**adp (Adipose protein) in Drosophila melanogaster**

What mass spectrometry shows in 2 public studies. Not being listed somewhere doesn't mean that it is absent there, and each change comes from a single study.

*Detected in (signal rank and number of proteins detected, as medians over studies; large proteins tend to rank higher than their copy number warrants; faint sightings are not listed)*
testis — rank 2400 of 5700 (1 study)
larva — rank 2200 of 5000 (1 study)
prepupa — rank 2800 of 6900 (1 study)